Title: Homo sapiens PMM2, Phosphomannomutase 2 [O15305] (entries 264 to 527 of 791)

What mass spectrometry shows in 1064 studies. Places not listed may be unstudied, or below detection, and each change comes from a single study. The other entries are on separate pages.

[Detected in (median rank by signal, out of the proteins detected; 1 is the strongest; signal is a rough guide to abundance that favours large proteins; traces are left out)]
  NCI-H660 cells [rank 2200 of 9500 (1 study)]
  EBC-1 cells [rank 1600 of 5000 (2 studies, 1400 to 1700)]
  JJN-3 cells [rank 2100 of 8400 (1 study)]
  MRC-5 cells [rank 1500 of 4700 (2 studies, 1300 to 1800)]
  DU145 cells [rank 1800 of 6200 (2 studies, 1400 to 2200)]
  OE33 cells [rank 1500 of 4600 (2 studies, 920 to 2100)]
  OVSAHO cells [rank 1600 of 5000 (1 study)]
  Tig120 fibroblasts [rank 1300 of 3500 (1 study)]
  HFFF-TERT fibroblasts (Homo sapiens with Human betaherpesvirus 5) [rank 1900 of 7000 (2 studies, 1600 to 2200)]
  ileal surface epithelium [rank 740 of 1100 (1 study)]
  T-ALL cells [rank 2000 of 7500 (1 study)]
  synovial membrane [rank 1900 of 7000 (1 study)]
  LS174T cells [rank 1600 of 4700 (2 studies, 1100 to 2100)]
  memory T cells [rank 1700 of 5500 (1 study)]
  Huh7 cells [rank 1900 of 7300 (10 studies, middle half 1600 to 2500)]
  colon organoids [rank 1300 of 3300 (3 studies, 410 to 1900)]
  22Rv1 cells [rank 1700 of 5200 (7 studies, 480 to 2500)]
  SUM159PT cells [rank 1700 of 5600 (5 studies, 1600 to 3600)]
  AMO-1 cells [rank 1400 of 3900 (2 studies, 630 to 2300)]
  induced pluripotent stem cells [rank 2000 of 7700 (14 studies, middle half 1500 to 2100)]
  osteoblasts [rank 1900 of 7100 (1 study)]
  tumor pericytes [rank 1700 of 5600 (1 study)]
  Ishikawa cells [rank 1700 of 5400 (2 studies, 1400 to 2000)]
  OMM2.5 cells [rank 1300 of 3400 (1 study)]
  ovarian carcinoma [rank 1500 of 4400 (1 study)]
  PC-3 cells [rank 1900 of 6600 (8 studies, middle half 1600 to 2400)]
  podocytes [rank 1200 of 2900 (1 study)]
  mature monocyte-derived dendritic cells (Homo sapiens with human herpesvirus 1) [rank 1400 of 3800 (1 study)]
  SaOS-2 cells [rank 2000 of 7000 (1 study)]
  LUHMES cells [rank 1600 of 4700 (2 studies, 1200 to 2000)]
  H1299 cells [rank 2000 of 7500 (2 studies, 1800 to 2200)]
  NCI-H1568 cells [rank 2000 of 7200 (1 study)]
  melanoma [rank 2000 of 7300 (3 studies, 760 to 2300)]
  ocular surface [rank 940 of 1600 (1 study)]
  OCI-AML3 cells [rank 1600 of 4300 (3 studies, 1500 to 2200)]
  Huh7 cells (Homo sapiens with SARS coronavirus) [rank 1900 of 6500 (1 study)]
  HPNE cells [rank 1700 of 4900 (1 study)]
  HK-2 cells [rank 1600 of 4600 (2 studies, 1000 to 2200)]
  urothelial cells (Homo sapiens with BK polyomavirus) [rank 2100 of 7500 (1 study)]
  T-REx-293 cells [rank 2000 of 7100 (2 studies, 1900 to 2100)]
  BJ-5ta cells [rank 1900 of 6400 (1 study)]
  renal proximal tubular epithelial cells (Homo sapiens with BK polyomavirus) [rank 2100 of 7500 (1 study)]
  U2OS cells [rank 1800 of 5400 (17 studies, middle half 1400 to 2000)]
  C3A cells [rank 1400 of 3400 (1 study)]
  ERα-CALUX cells [rank 1600 of 4700 (1 study)]
  low-grade serous ovarian carcinoma cell lines [rank 1800 of 5500 (1 study)]
  Ramos cells [rank 1800 of 5500 (4 studies, 1600 to 2300)]
  Caki-1 cells [rank 1400 of 3400 (1 study)]
  NCI-H838 cells [rank 1300 of 3100 (1 study)]
  NCH82 cells [rank 1200 of 2600 (1 study)]
  ARPE-19 cells [rank 1900 of 6600 (2 studies, 1500 to 2400)]
  KM12L4a cells [rank 1800 of 5600 (1 study)]
  pericytes (Homo sapiens with Severe acute respiratory syndrome coronavirus 2) [rank 1900 of 6500 (1 study)]
  cardiac fibroblasts [rank 1400 of 3200 (2 studies, 1200 to 1500)]
  urothelial cells [rank 2100 of 7500 (1 study)]
  hepatocyte spheroids [rank 1400 of 3100 (2 studies, 1100 to 1600)]
  breast [rank 2000 of 6600 (2 studies, 1900 to 2000)]
  PL45 cells [rank 1200 of 2500 (1 study)]
  NCI-H929 cells [rank 2200 of 8500 (1 study)]
  renal proximal tubular epithelial cells [rank 2100 of 7500 (1 study)]
  B cells [rank 1300 of 2900 (3 studies, 1100 to 2000)]
  TEX cells [rank 2000 of 6800 (1 study)]
  bone marrow mesenchymal stem cells [rank 1800 of 5500 (2 studies, 1700 to 1900)]
  AC16 cells [rank 2000 of 6500 (2 studies, 1200 to 2700)]
  giant cell tumor of bone cells [rank 2100 of 7000 (1 study)]
  SKM-1 cells [rank 1900 of 6000 (1 study)]
  MDA-MB-436 cells [rank 990 of 1600 (1 study)]
  NB1 cells [rank 2200 of 8300 (2 studies, 1600 to 2800)]
  granulosa cells [rank 1600 of 4000 (4 studies, 860 to 2000)]
  ECRF24 cells [rank 1400 of 3300 (1 study)]
  neutrophils [rank 1400 of 3200 (3 studies, 1400 to 1900)]
  LNCaP AI cells [rank 2000 of 6700 (1 study)]
  IMR-90 cells [rank 2100 of 7500 (1 study)]
  HGEK-16 gingival keratinocytes [rank 1400 of 3100 (1 study)]
  colon mucosa [rank 1500 of 3700 (4 studies, 1300 to 1700)]
  MCF7-TR cells [rank 1400 of 3100 (1 study)]
  uterine fluid [rank 1200 of 2400 (1 study)]
  telencephalic organoids [rank 1900 of 5900 (1 study)]
  ChiPS4 cells [rank 1500 of 3900 (1 study)]
  A549 cells (Homo sapiens with Human adenovirus C serotype 5) [rank 1900 of 5600 (1 study)]
  mobilized peripheral blood CD34+ cells [rank 2300 of 8300 (1 study)]
  trophectoderm stem cells [rank 1400 of 3000 (1 study)]
  naive T cells [rank 1800 of 5400 (1 study)]
  HPAC cells [rank 2000 of 6100 (1 study)]
  HFFF-TERT fibroblasts (Homo sapiens with human cytomegalovirus) [rank 1900 of 5800 (1 study)]
  endothelial cells [rank 1600 of 4300 (1 study)]
  HMy2.C1R cells [rank 2200 of 7700 (1 study)]
  pancreatic neuroendocrine neoplasm [rank 2100 of 7000 (1 study)]
  PLB-985 cells [rank 1900 of 5900 (1 study)]
  chronic lymphocytic leukemia cells [rank 1600 of 3800 (3 studies, 970 to 2000)]
  olfactory mucosa [rank 1500 of 3300 (1 study)]
  lung [rank 1900 of 5800 (5 studies, 830 to 2000)]
  limbal epithelial stem cells [rank 1600 of 4100 (1 study)]
  iPSC-derived neuronal cells [rank 2200 of 7600 (1 study)]
  T24 cells [rank 1700 of 4400 (4 studies, 570 to 2000)]
  VCaP cells [rank 2000 of 6300 (2 studies, 1700 to 2300)]
  pancreatic cancer cell lines [rank 1500 of 3500 (1 study)]
  HT-1080 cells [rank 2100 of 6600 (4 studies, 1400 to 2400)]
  U251 cells [rank 2100 of 6600 (2 studies, 2000 to 2200)]
  osteosarcoma cells [rank 2200 of 7100 (1 study)]
  Huh1 cells [rank 2000 of 5900 (2 studies, 1600 to 2300)]
  HEK293 cells [rank 2100 of 6900 (35 studies, middle half 1700 to 2700)]
  HPAF-II cells [rank 1300 of 2700 (3 studies, 480 to 2000)]
  neural stem cells [rank 2400 of 8400 (2 studies, 1900 to 2800)]
  T cells [rank 1600 of 3700 (7 studies, 170 to 2500)]
  bone marrow mesenchymal stromal cells [rank 1800 of 4800 (2 studies, 1300 to 2200)]
  skin [rank 1600 of 3700 (7 studies, 230 to 2800)]
  MelJuSo cells [rank 1800 of 5000 (2 studies, 1500 to 2100)]
  naive pluripotent stem cells [rank 1700 of 4300 (1 study)]
  CD8+ T cells [rank 1300 of 2500 (2 studies)]
  skin fibroblasts [rank 1700 of 4300 (8 studies, middle half 1300 to 1800)]
  soleus muscle [rank 1800 of 4700 (2 studies, 1700 to 1800)]
  blood neutrophils [rank 1600 of 3800 (9 studies, middle half 1200 to 2000)]
  H1944 cells [rank 1300 of 2700 (1 study)]
  kidney tubules [rank 1800 of 5000 (1 study)]
  U937 cells [rank 1900 of 5400 (6 studies, 1200 to 2500)]
  MOLM-13 cells [rank 2300 of 7600 (2 studies, 2000 to 2600)]
  HMEC-1 cells [rank 1500 of 3300 (1 study)]
  NLF cells [rank 1600 of 3600 (1 study)]
  placenta [rank 1100 of 1600 (1 study)]
  pancreatic cancer cells [rank 2200 of 7000 (2 studies, 1800 to 2600)]
  LM2 cells [rank 2300 of 7400 (1 study)]
  pericytes (Homo sapiens with Human immunodeficiency virus 1 with Severe acute respiratory syndrome coronavirus 2) [rank 2100 of 6500 (1 study)]
  SCC61 cells [rank 1500 of 3300 (1 study)]
  BeWo b30 cells [rank 1700 of 4000 (1 study)]
  ACH-3P cells [rank 1400 of 2600 (1 study)]
  TIG-3 cells [rank 2200 of 6700 (1 study)]
  meibomian gland carcinoma cells [rank 1600 of 3800 (1 study)]
  cultured cancer cells [rank 2400 of 8300 (1 study)]
  RMG-1 cells [rank 1300 of 2500 (1 study)]
  naive B cells [rank 1500 of 3300 (2 studies, 1100 to 1900)]
  triple-negative breast cancer cells [rank 1300 of 2300 (1 study)]
  hESC-derived organoids [rank 2300 of 7200 (1 study)]
  fibroblastic foci [rank 1400 of 2700 (1 study)]
  T47D cells [rank 1800 of 4300 (8 studies, middle half 1400 to 2100)]
  kidney [rank 1800 of 4500 (3 studies, 1600 to 2000)]
  aortic smooth muscle cells [rank 2000 of 5300 (1 study)]
  Calu-3 cells [rank 2300 of 7400 (2 studies, 1100 to 3600)]
  iPSC-derived midbrain dopaminergic neurons [rank 2200 of 6800 (2 studies, 2200 to 2300)]
  retinal pigment epithelium [rank 2300 of 7100 (1 study)]
  NCI-H23 cells [rank 2000 of 5400 (2 studies, 1600 to 2500)]
  PL-21 cells [rank 2100 of 5700 (1 study)]
  RPTEC/TERT1 cells [rank 1700 of 4000 (1 study)]
  SupT1 cells [rank 1300 of 2300 (1 study)]
  prostate tumor orthograft (Homo sapiens with Mus musculus) [rank 1500 of 3000 (1 study)]
  iPSC-derived cardiomyocyte differentiation culture [rank 1800 of 4400 (1 study)]
  epidermis of skin equivalent [rank 1700 of 3700 (1 study)]
  CaOV3 cells [rank 2000 of 5000 (1 study)]
  Capan-2 cells [rank 1700 of 3700 (2 studies, 1600 to 1800)]
  A1847 cells [rank 1900 of 4400 (1 study)]
  Huh7 cells (Homo sapiens with MERS coronavirus) [rank 2300 of 6900 (1 study)]
  SKOV3-IP1 cells [rank 2200 of 6300 (1 study)]
  dermal microvascular endothelial cells [rank 2300 of 6700 (2 studies, 2200 to 2400)]
  oral squamous cell carcinoma [rank 1900 of 4600 (1 study)]
  HMC3 cells [rank 2500 of 8100 (2 studies, 1400 to 3700)]
  SK-OV-3 cells [rank 2000 of 4900 (2 studies, 1800 to 2200)]
  KGN cells [rank 1800 of 4100 (3 studies, 1400 to 2200)]
  K029A cells [rank 2300 of 6600 (1 study)]
  hepatocytes [rank 1700 of 3500 (7 studies, 1500 to 3000)]
  NCI-H1650 cells [rank 1600 of 3300 (1 study)]
  blastocyst [rank 2200 of 5800 (1 study)]
  neural progenitor cells [rank 2400 of 7300 (3 studies, 2200 to 2700)]
  KG-1 cells [rank 2200 of 6000 (1 study)]
  HepaRG cells [rank 1400 of 2400 (1 study)]
  pancreatic β-like cell spheroids [rank 1400 of 2400 (1 study)]
  testis [rank 2200 of 5700 (1 study)]
  tonsil [rank 2000 of 5000 (1 study)]
  MDA-MB-231 cells [rank 2000 of 4900 (29 studies, middle half 1700 to 2500)]
  valve interstitial cells [rank 2500 of 7600 (1 study)]
  EOL-1 cells [rank 2200 of 5900 (1 study)]
  iPSC-derived neurons [rank 2500 of 7400 (4 studies, 1800 to 3500)]
  adipose tissue mast cells [rank 1600 of 3000 (1 study)]
  293T cells (Homo sapiens with Severe acute respiratory syndrome coronavirus 2) [rank 2500 of 7600 (1 study)]
  brown adipocytes [rank 1600 of 3100 (1 study)]
  exocrine pancreas parenchyma [rank 1400 of 2500 (1 study)]
  OCI-AML5 cells [rank 2200 of 5900 (1 study)]
  BxPC-3 cells [rank 1700 of 3300 (3 studies, 1600 to 1700)]
  activated CD4+ T cells [rank 1700 of 3400 (1 study)]
  WPMY-1 cells [rank 1600 of 3100 (1 study)]
  Hs 766T cells [rank 1500 of 2700 (1 study)]
  HEK293T cells [rank 2200 of 5800 (34 studies, middle half 1600 to 2700)]
  circulating osteoprogenitor cells [rank 1600 of 2900 (1 study)]
  fibroblasts (Homo sapiens with Murine respirovirus) [rank 2500 of 7300 (1 study)]
  MAST109 cells [rank 2800 of 8700 (1 study)]
  iPS cells [rank 1900 of 4300 (3 studies, 1400 to 2000)]
  K562 cells [rank 2300 of 6200 (20 studies, middle half 2000 to 2500)]
  cytotrophoblast progenitor cells [rank 1600 of 2900 (1 study)]
  SEM cells [rank 2700 of 8100 (1 study)]
  astrocytes [rank 2100 of 4800 (2 studies, 1500 to 2600)]
  293T cells [rank 2600 of 7600 (1 study)]
  epidermis [rank 1500 of 2600 (1 study)]
  Mast97 cells [rank 2800 of 8700 (1 study)]
  RPE1 cells [rank 1800 of 3800 (4 studies, 1400 to 2100)]
  MOLT-4 cells [rank 2200 of 5600 (2 studies, 2200 to 2300)]
  HFF-1 cells (Homo sapiens with Monkeypox virus) [rank 1600 of 3000 (1 study)]
  H460 cells [rank 2100 of 4800 (2 studies, 1500 to 2600)]
  lymphoblastoid cells [rank 1800 of 3600 (2 studies)]
  HD-MB03 cells [rank 2000 of 4300 (2 studies, 1900 to 2000)]
  JSQ-3 cells [rank 1700 of 3300 (1 study)]
  H1975 cells [rank 1700 of 3000 (1 study)]
  Panc 10.05 cells [rank 2200 of 5500 (1 study)]
  vertebra [rank 2300 of 5700 (1 study)]
  H226 cells [rank 1700 of 3100 (1 study)]
  GAMG cells [rank 2500 of 7000 (2 studies, 1900 to 3200)]
  SNU-423 cells [rank 2500 of 6600 (1 study)]
  pericytes [rank 2500 of 6500 (1 study)]
  THP-1 cells [rank 2300 of 5500 (14 studies, middle half 1500 to 2800)]
  ME-1 cells [rank 2300 of 5800 (1 study)]
  heart left ventricle [rank 2500 of 6800 (2 studies, 2300 to 2700)]
  KM12 cells [rank 2300 of 5500 (2 studies, 1600 to 3000)]
  fibroblasts [rank 2500 of 6800 (5 studies, 1000 to 3500)]
  SCC13 cells [rank 2000 of 4400 (1 study)]
  DAOY cells [rank 2400 of 5900 (2 studies, 2000 to 2800)]
  stem cell-derived islets [rank 2100 of 4700 (1 study)]
  induced neurons [rank 2700 of 7600 (3 studies, 1400 to 3000)]
  cardiac organoids [rank 2500 of 6600 (1 study)]
  SIG-M5 cells [rank 2400 of 5800 (1 study)]
  SGBS preadipocytes [rank 1600 of 2600 (1 study)]
  LPS141 cells [rank 2500 of 6600 (1 study)]
  skeletal muscle [rank 2000 of 4200 (5 studies, 1600 to 2600)]
  bronchial epithelial cells (Homo sapiens with Severe acute respiratory syndrome coronavirus 2) [rank 2300 of 5400 (1 study)]
  RT-112 cells [rank 1600 of 2600 (2 studies, 1400 to 1800)]
  Hs 578T cells [rank 2300 of 5600 (2 studies, 1100 to 3600)]
  kidney tubulointerstitium [rank 2600 of 6800 (1 study)]
  THP-1 cells (Homo sapiens with Mycobacterium marinum) [rank 1700 of 3100 (1 study)]
  skin mast cells [rank 1700 of 2900 (1 study)]
  intermediate monocytes [rank 2000 of 4100 (1 study)]
  WM-266-4 cells [rank 1600 of 2500 (1 study)]
  dental pulp stem cells [rank 2100 of 4400 (1 study)]
  olfactory neuroepithelial cells [rank 1700 of 2900 (1 study)]
  RS4;11 cells [rank 2400 of 5800 (1 study)]
  MKN cells [rank 1500 of 2200 (1 study)]
  KCNR cells [rank 3000 of 8700 (1 study)]
  SUIT-2 cells [rank 1600 of 2500 (1 study)]
  neuroblastoma cells [rank 2000 of 3800 (1 study)]
  KBM-7 cells [rank 2800 of 7500 (1 study)]
  carotid atherosclerotic plaque [rank 2100 of 4400 (1 study)]
  NUGC-4 cells [rank 1500 of 2300 (1 study)]
  H1792 cells [rank 1700 of 2900 (1 study)]
  HFF-1 cells (Homo sapiens with Human betaherpesvirus 5) [rank 2300 of 5100 (1 study)]
  esophageal epithelium [rank 1600 of 2500 (1 study)]
  QH cells [rank 1900 of 3500 (1 study)]
  bronchial epithelial cells [rank 2200 of 4600 (2 studies, 1800 to 2600)]
  platelets [rank 2000 of 3800 (2 studies, 1700 to 2300)]
  epithelium overlying fibroblastic foci [rank 1600 of 2500 (1 study)]
  breast cell lines [rank 1600 of 2300 (1 study)]
  hCMEC/D3 cells [rank 2400 of 5500 (2 studies, 2000 to 2800)]
  pleura [rank 2400 of 5500 (1 study)]
  monocytes [rank 1800 of 3100 (2 studies, 1300 to 2400)]
  tumor [rank 2600 of 6200 (1 study)]
  subcutaneous adipose tissue [rank 2300 of 4800 (2 studies, 2100 to 2400)]
  MO3.13 cells [rank 1800 of 3100 (1 study)]
  SK-N-SH cells (Homo sapiens with Japanese encephalitis virus) [rank 1900 of 3200 (1 study)]
  tumor-associated macrophages [rank 2200 of 4700 (2 studies, 1200 to 3300)]
  cerebral organoids [rank 2700 of 6800 (5 studies, 2100 to 4600)]
  JeKo-1 cells [rank 2400 of 5500 (1 study)]
  OVCAR-3 cells [rank 3100 of 8700 (2 studies, 1500 to 4600)]
  Huh7 xenograft tumor (Homo sapiens with Mus musculus) [rank 2200 of 4400 (1 study)]
  bronchial epithelial cells (Homo sapiens with Severe acute respiratory syndrome-related coronavirus) [rank 2400 of 5400 (1 study)]
  SK-N-SH cells (Homo sapiens with West Nile virus) [rank 1900 of 3200 (1 study)]
  KG-1a cells [rank 2600 of 6000 (1 study)]
  CD8+ CAR-T cells [rank 2700 of 6400 (1 study)]
  iPSC-derived retinal pigment epithelium [rank 2900 of 7600 (1 study)]
  macrophages [rank 2000 of 3600 (2 studies, 1800 to 2200)]